Title: Crossover junction endodeoxyribonuclease RuvC (ruvC) in Zymomonas mobilis

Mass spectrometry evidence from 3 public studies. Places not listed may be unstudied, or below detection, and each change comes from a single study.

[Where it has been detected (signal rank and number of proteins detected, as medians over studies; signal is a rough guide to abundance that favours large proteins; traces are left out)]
- cultured cells: no. 980 of 1600 (2 studies, 870 to 1100)

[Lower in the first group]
- cellobiose-adapted growth vs glucose growth [cell pellets of Zymomonas mobilis ZM4 expressing Caulobacter crescentus glycosyl hydrolase GH3]: 3.3-fold (n=3)
- 6 h vs first sample during ammonium-limited shift to N2 fixation [anaerobic minimal-medium cultures of Zymomonas mobilis ZM4 grown on glucose]: 1.9-fold (n=3)